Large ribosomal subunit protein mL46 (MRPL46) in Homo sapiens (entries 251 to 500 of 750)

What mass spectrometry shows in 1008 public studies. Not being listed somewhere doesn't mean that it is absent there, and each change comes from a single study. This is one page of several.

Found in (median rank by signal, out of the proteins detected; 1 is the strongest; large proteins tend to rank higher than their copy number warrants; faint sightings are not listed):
testis | no. 2200 of 5700 (1 study)
colorectal cancer organoids | no. 2300 of 6300 (2 studies, 1500 to 3000)
MKN45 cells | no. 1400 of 2400 (1 study)
HUVEC | no. 2300 of 6500 (5 studies, 2000 to 2400)
bone marrow mesenchymal stromal cells | no. 2000 of 4800 (2 studies, 1900 to 2100)
colon organoids | no. 2100 of 5400 (2 studies)
SNU-423 cells | no. 2300 of 6600 (1 study)
AGS cells | no. 2100 of 5300 (3 studies, 1700 to 2700)
C-28/I2 cells | no. 1800 of 3800 (1 study)
peripheral blood AML blasts | no. 2200 of 5500 (1 study)
DLD-1 cells | no. 2000 of 4600 (7 studies, 1700 to 4400)
neuroblastoma cells | no. 1800 of 3800 (1 study)
lung adenocarcinoma cells | no. 2500 of 7100 (2 studies, 1100 to 3900)
kidney tubulointerstitium | no. 2400 of 6800 (1 study)
HepaRG cells | no. 1400 of 2200 (2 studies, 1100 to 1600)
HPAF-II cells | no. 1700 of 3400 (2 studies, 910 to 2500)
enteroids | no. 2300 of 6300 (1 study)
1411H cells | no. 1300 of 2100 (1 study)
MD55A3 cells | no. 2600 of 7700 (1 study)
hepatocyte spheroids | no. 1700 of 3200 (3 studies, 1400 to 2300)
urothelial cells | no. 2500 of 7500 (1 study)
craniopharyngioma | no. 2100 of 5300 (1 study)
RKO cells | no. 2500 of 7000 (5 studies, 2100 to 3600)
keratinocytes | no. 1900 of 4300 (3 studies, 1800 to 2100)
skin organoid epidermis | no. 2500 of 7100 (1 study)
H4 cells | no. 2100 of 5100 (1 study)
U2OS cells | no. 2200 of 5400 (17 studies, middle half 1600 to 2600)
MCF7-TR cells | no. 1700 of 3100 (1 study)
dermal microvascular endothelial cells | no. 2400 of 6700 (2 studies, 2300 to 2600)
A431 cells | no. 2600 of 7900 (3 studies, 1600 to 3500)
RT-112 cells | no. 1500 of 2600 (1 study)
pancreatic cancer cells | no. 2400 of 6300 (3 studies, 1700 to 2700)
iPSC-derived endothelial cells | no. 2400 of 6700 (1 study)
HT-1080 cells | no. 2400 of 6600 (4 studies, 2100 to 3300)
Kasumi-1 cells | no. 1900 of 4200 (3 studies, 1500 to 2900)
hepatocytes | no. 1800 of 3500 (7 studies, 1500 to 2100)
LS180 cells | no. 3100 of 11000 (1 study)
451Lu cells | no. 1900 of 4000 (1 study)
ECRF24 cells | no. 1700 of 3300 (1 study)
SNU-387 cells | no. 2400 of 6300 (2 studies, 2100 to 2700)
transplanted colon organoids | no. 2100 of 4700 (1 study)
NCI-H1568 cells | no. 2500 of 7200 (1 study)
pericytes (Homo sapiens with Severe acute respiratory syndrome coronavirus 2) | no. 2400 of 6500 (1 study)
left ventricle myocardium | no. 1600 of 2700 (2 studies, 1400 to 1800)
SUP-T1 cells | no. 1700 of 3100 (1 study)
cancer-associated fibroblasts | no. 2500 of 6700 (2 studies, 2400 to 2500)
glioblastoma cells | no. 2400 of 6400 (5 studies, 1700 to 4200)
cancer cell lines | no. 2500 of 6900 (2 studies, 2000 to 3100)
pericytes (Homo sapiens with Human immunodeficiency virus 1 with Severe acute respiratory syndrome coronavirus 2) | no. 2500 of 6500 (1 study)
peripheral blood leukemia cells | no. 2300 of 5600 (3 studies, 2100 to 2500)
Huh-7 Lunet cells | no. 1600 of 2700 (1 study)
urothelial tumoroids | no. 1900 of 3800 (1 study)
foreskin fibroblasts | no. 2600 of 7200 (1 study)
PEER cells | no. 1800 of 3400 (1 study)
pancreas | no. 2400 of 6200 (3 studies, 2200 to 3600)
epithelial cells | no. 1600 of 2900 (1 study)
fibroblasts (Homo sapiens with Murine respirovirus) | no. 2600 of 7300 (1 study)
PSN1 cells | no. 2900 of 8900 (1 study)
NCI-H1975 cells | no. 2700 of 7900 (1 study)
naive T cells | no. 2300 of 5400 (1 study)
A-498 cells | no. 2300 of 5300 (2 studies, 2000 to 2500)
induced neurons | no. 2700 of 7600 (3 studies, 600 to 3500)
KM12 cells | no. 2300 of 5500 (2 studies, 1600 to 2900)
CCRF-CEM cells | no. 1900 of 3600 (1 study)
OE19 cells | no. 1800 of 3200 (1 study)
vertebra | no. 2300 of 5700 (1 study)
bone marrow mesenchymal stem cells | no. 2100 of 4400 (2 studies, 1100 to 3000)
HGEK-16 gingival keratinocytes (Homo sapiens with Aggregatibacter aphrophilus with Aggregatibacter actinomycetemcomitans) | no. 1800 of 3300 (1 study)
HK-2 cells (Homo sapiens with Severe acute respiratory syndrome coronavirus 2) | no. 2000 of 4300 (1 study)
SK-OV-3 cells | no. 2100 of 4400 (4 studies, 1200 to 3000)
A375 cells | no. 2400 of 6000 (13 studies, middle half 2000 to 2700)
choroid plexus organoids | no. 2500 of 6300 (1 study)
hTERT RPE-1 cells | no. 2600 of 7100 (3 studies, 2500 to 3800)
liver | no. 2200 of 4800 (17 studies, middle half 1800 to 2500)
IMR-32 cells | no. 1800 of 3200 (1 study)
embryonic stem cells | no. 2700 of 7200 (5 studies, 2100 to 3300)
AC16 cells | no. 2500 of 6500 (2 studies, 2100 to 2900)
Merkel cell carcinoma xenograft tumor (Homo sapiens with Mus musculus) | no. 3200 of 11000 (1 study)
interventricular septum | no. 2300 of 5400 (1 study)
SK-HEP-1 cells | no. 1900 of 3600 (1 study)
SW480 and SW620 cells | no. 1900 of 3700 (1 study)
iPSC-derived neurons | no. 2600 of 6800 (6 studies, 1600 to 3400)
T2 cells | no. 2200 of 4700 (1 study)
pancreatic duct-like organoids | no. 2300 of 5200 (2 studies, 2100 to 2500)
chronic lymphocytic leukemia cells | no. 2000 of 4000 (2 studies, 1700 to 2300)
LS174T cells | no. 2200 of 4700 (2 studies, 1700 to 2600)
HGEK-16 gingival keratinocytes | no. 1800 of 3100 (1 study)
SW1710 cells | no. 1600 of 2500 (1 study)
HGEK-16 gingival keratinocytes (Homo sapiens with Aggregatibacter aphrophilus) | no. 1800 of 3300 (1 study)
memory T cells | no. 2400 of 5500 (1 study)
LUHMES cells | no. 2200 of 4700 (2 studies)
OCI cells | no. 1700 of 2900 (1 study)
skull | no. 2100 of 4200 (2 studies, 1200 to 2900)
meninges | no. 1800 of 3100 (1 study)
iPSC-derived neuronal cells | no. 2800 of 7600 (1 study)
MOLT-16 cells | no. 1900 of 3400 (1 study)
MUTZ-3 cells | no. 2100 of 4200 (1 study)
Huh7 xenograft tumor (Homo sapiens with Mus musculus) | no. 2100 of 4400 (1 study)
MIA PaCa-2 cells | no. 2500 of 6100 (8 studies, middle half 2200 to 2900)
SeAx cells | no. 1900 of 3500 (1 study)
H1792 cells | no. 1700 of 2900 (1 study)
peripheral blood mononuclear cells | no. 2500 of 6300 (3 studies, 2400 to 2900)
Hs 578T cells | no. 2400 of 5600 (2 studies, 1400 to 3500)
BT12 cells | no. 1600 of 2400 (1 study)
EGI-1 cells | no. 2500 of 5800 (1 study)
A549 cells (Homo sapiens with Severe acute respiratory syndrome coronavirus 2) | no. 2200 of 4500 (3 studies, 980 to 2800)
MDA-MB-231 cells | no. 2400 of 5300 (24 studies, middle half 2000 to 2700)
colorectal tumor | no. 2300 of 5100 (4 studies, 2100 to 2500)
SU-DIPGXIII cells | no. 1600 of 2600 (1 study)
OMM2.5 cells | no. 1900 of 3400 (1 study)
pancreatic neuroendocrine neoplasm | no. 2700 of 7000 (1 study)
RPE1 cells | no. 2200 of 4600 (3 studies, 1600 to 2500)
ACHN cells | no. 1900 of 3400 (1 study)
kidney cortex | no. 2200 of 4600 (2 studies, 2000 to 2500)
iPSC-derived retinal pigment epithelium | no. 2800 of 7600 (1 study)
Caki-2 cells | no. 1900 of 3300 (1 study)
liver metastasis | no. 2700 of 7000 (1 study)
HEL cells | no. 2400 of 5500 (1 study)
DAOY cells | no. 2700 of 7000 (1 study)
skull bone marrow | no. 2200 of 4300 (1 study)
LM3 cells | no. 2400 of 5300 (1 study)
THP-1 macrophages (Homo sapiens with Vaccinia virus) | no. 2800 of 7200 (1 study)
bone marrow mesenchymal progenitor cells | no. 1900 of 3500 (1 study)
pancreatic β-like cell spheroids | no. 1600 of 2400 (1 study)
cholangiocytes | no. 2800 of 7500 (1 study)
HaCaT cells (Homo sapiens with Human alphaherpesvirus 1) | no. 2500 of 5800 (1 study)
kidney | no. 1800 of 3000 (5 studies, 1400 to 2700)
1BR3-hTERT cells | no. 2800 of 7400 (1 study)
Caki-1 cells | no. 1900 of 3400 (1 study)
HEK293A cells | no. 2200 of 4400 (1 study)
ALL-SIL cells | no. 1900 of 3300 (1 study)
embryoid bodies | no. 2800 of 7200 (1 study)
iPSC-derived macrophages | no. 2400 of 5300 (3 studies, 1300 to 2500)
N/TERT keratinocytes | no. 2300 of 4700 (1 study)
trophoblast stem cells | no. 2400 of 5200 (2 studies, 2200 to 2500)
patient-derived tumoroids | no. 2700 of 6600 (1 study)
HFFF-TERT fibroblasts (Homo sapiens with Human betaherpesvirus 5) | no. 2800 of 7000 (2 studies, 2500 to 3100)
A549 cells (Homo sapiens with Simian adenovirus Y25 with Severe acute respiratory syndrome coronavirus 2) | no. 2700 of 6400 (1 study)
alveolar type 2 epithelial cells | no. 1700 of 2600 (1 study)
HCT-15 cells | no. 2600 of 5900 (2 studies, 2300 to 2800)
myotubes | no. 2000 of 3700 (2 studies, 1500 to 2600)
soleus muscle | no. 2300 of 4700 (2 studies, 1800 to 2800)
BT-474 cells | no. 2600 of 5800 (4 studies, 1500 to 2700)
KARPAS-45 cells | no. 1900 of 3400 (1 study)
HK-2 cells | no. 2300 of 4600 (2 studies, 2100 to 2400)
AsPC-1 cells | no. 2400 of 5300 (2 studies, 2400 to 2500)
HSB-2 cells | no. 1900 of 3300 (1 study)
ovarian tumor | no. 2900 of 7300 (3 studies, 2300 to 3000)
astrocytes | no. 2300 of 4800 (2 studies, 2000 to 2600)
SiHa cells (Homo sapiens with Human papillomavirus type 16) | no. 2100 of 3900 (1 study)
myocardium | no. 1800 of 2800 (1 study)
pericytes | no. 2700 of 6500 (1 study)
ReN-derived astrocytes | no. 1600 of 2300 (1 study)
liver sinusoidal endothelial cells | no. 2800 of 6800 (1 study)
osteosarcoma cells | no. 2800 of 7100 (1 study)
HD-MB03 cells | no. 2200 of 4300 (2 studies, 2100 to 2300)
giant cell tumor of bone cells | no. 2800 of 7000 (1 study)
fibroblasts | no. 2800 of 7000 (4 studies, 2300 to 4200)
QBI-293 cells | no. 2800 of 7000 (1 study)
coronary artery smooth muscle cells | no. 2200 of 4000 (1 study)
1321N1 cells | no. 3500 of 11000 (1 study)
induced regulatory T cells | no. 2000 of 3500 (1 study)
H4 neuroglioma cells | no. 2000 of 3500 (1 study)
HFFF-TERT fibroblasts | no. 2800 of 6900 (2 studies, 2200 to 3500)
breast tumor | no. 2300 of 4600 (3 studies, 2000 to 3100)
OVSAHO cells | no. 2400 of 5000 (1 study)
MO3.13 cells | no. 1900 of 3200 (1 study)
intestinal organoid monolayers (Homo sapiens with microbial community) | no. 2700 of 6300 (1 study)
MDA-MB-231-LM2 cells | no. 2600 of 5600 (1 study)
dermal fibroblasts | no. 2600 of 5800 (7 studies, 1900 to 3800)
Capan-2 cells | no. 2400 of 4900 (1 study)
QH cells | no. 2000 of 3500 (1 study)
conventional CD4+ T cells | no. 1900 of 3000 (1 study)
skin fibroblasts | no. 2500 of 5100 (4 studies, 1200 to 3000)
SW48 cells | no. 2000 of 3400 (1 study)
cultured breast cell line | no. 2900 of 6900 (1 study)
HGEK-16 gingival keratinocytes (Homo sapiens with Aggregatibacter actinomycetemcomitans) | no. 2000 of 3300 (1 study)
TEX cells | no. 2800 of 6800 (1 study)
epidermis of skin equivalent | no. 2100 of 3700 (1 study)
imBMEP-A cells | no. 2000 of 3500 (1 study)
patient-derived glioblastoma cells | no. 2200 of 4100 (1 study)
hippocampus | no. 2200 of 4100 (1 study)
iPSC-derived neural cells | no. 3200 of 8300 (1 study)
OECM-1 cells | no. 2800 of 6700 (1 study)
HFFF-TERT fibroblasts (Homo sapiens with Vaccinia virus) | no. 2900 of 6900 (2 studies, 2200 to 3600)
brain | no. 2600 of 5700 (2 studies, 2300 to 2900)
diffuse intrinsic pontine glioma cells | no. 2000 of 3300 (1 study)
Panc 10.05 cells | no. 2600 of 5500 (1 study)
activated CD4+ T cells | no. 2000 of 3400 (1 study)
MDA-MB-468 cells | no. 2600 of 5600 (5 studies, 1700 to 3700)
NLF cells | no. 2100 of 3600 (1 study)
iPSC-derived podocytes | no. 2000 of 3400 (1 study)
COR-L24 cells | no. 3200 of 8500 (1 study)
THP-1 macrophages | no. 2600 of 5500 (5 studies, 1700 to 3100)
urothelial tumor cells | no. 2100 of 3700 (1 study)
CD8+ CAR-T cells | no. 2800 of 6400 (1 study)
colorectal adenoma | no. 2500 of 5200 (2 studies, 2100 to 2900)
tumor | no. 2800 of 6200 (1 study)
nasal mucosa | no. 2200 of 4000 (1 study)
iPSC-derived cardiomyocyte differentiation culture | no. 2300 of 4400 (1 study)
AML blasts | no. 2700 of 5800 (2 studies, 2500 to 2900)
iPSC-derived astrocytes | no. 2900 of 6800 (4 studies, 1600 to 3900)
P12-ICHIKAWA cells | no. 2100 of 3300 (1 study)
renal proximal tubular epithelial cells | no. 3100 of 7500 (1 study)
SKOV3-IP1 cells | no. 2800 of 6300 (1 study)
Hs 766T cells | no. 1900 of 2700 (1 study)
VCaP cells | no. 2800 of 6300 (2 studies)
temporal artery | no. 2300 of 4200 (1 study)
paraganglioma | no. 2100 of 3500 (1 study)
IGROV1 cells | no. 2600 of 5200 (1 study)
AC16 cells (Homo sapiens with Severe acute respiratory syndrome coronavirus 2) | no. 2400 of 4400 (1 study)
skin-derived mast cells | no. 2300 of 4100 (1 study)
adipocytes | no. 2000 of 3000 (1 study)
monocyte-derived mature dendritic cells (Homo sapiens with Human alphaherpesvirus 1) | no. 2200 of 3900 (1 study)
melanoma | no. 3100 of 7300 (3 studies, 2800 to 4400)
CD34+ bone marrow cells | no. 2300 of 4100 (1 study)
CHLA-266 cells | no. 1900 of 2700 (1 study)
mature monocyte-derived dendritic cells (Homo sapiens with human herpesvirus 2) | no. 2200 of 3800 (1 study)
renal proximal tubular epithelial cells (Homo sapiens with BK polyomavirus) | no. 3100 of 7500 (1 study)
internal thoracic artery endothelial cells | no. 2000 of 3000 (1 study)
colon | no. 2500 of 4800 (3 studies, 2200 to 2800)
A375R cells | no. 2700 of 5600 (1 study)
JSQ-3 cells | no. 2100 of 3300 (1 study)
A431/CCKBR cells | no. 2200 of 3500 (1 study)
LOUCY cells | no. 2200 of 3600 (1 study)
bladder cancer cell lines | no. 2600 of 4900 (1 study)
SUM159PT cells | no. 2700 of 5600 (5 studies, 2300 to 2900)
A549-hACE2 cells | no. 3000 of 6700 (1 study)
BT40 cells | no. 2500 of 4600 (1 study)
placental villi (Homo sapiens with Zika virus) | no. 2100 of 3200 (1 study)
KURAMOCHI cells | no. 2600 of 5100 (1 study)
jejunal enterocytes | no. 2900 of 6200 (1 study)
trophectoderm-like cells | no. 3400 of 8600 (1 study)
hepatocyte-like cells | no. 2100 of 3300 (1 study)
heart | no. 2400 of 4200 (3 studies, 980 to 2500)
regulatory T cells | no. 2100 of 3100 (1 study)
A549-hACE2 cells (Homo sapiens with Severe acute respiratory syndrome coronavirus 2) | no. 3100 of 6700 (1 study)
granulosa cells | no. 2700 of 5200 (2 studies, 1900 to 3500)
HPAC cells | no. 2900 of 6100 (1 study)
CD3+ T cells | no. 2100 of 3100 (1 study)
U1 cells (Homo sapiens with Human immunodeficiency virus 1) | no. 3000 of 6400 (1 study)
colon mucosa | no. 2300 of 3700 (4 studies, 2000 to 2600)
HPB-ALL cells | no. 2100 of 3200 (1 study)
mature monocyte-derived dendritic cells (Homo sapiens with human herpesvirus 1) | no. 2300 of 3800 (1 study)
dermal lymphatic endothelial cells | no. 2600 of 4600 (1 study)
SQ20B cells | no. 2100 of 3200 (1 study)
WM239A cells | no. 3200 of 7200 (1 study)
lung | no. 3500 of 8800 (3 studies, 1800 to 4200)
neurons | no. 2900 of 5800 (1 study)
GP2d cells | no. 3000 of 6200 (1 study)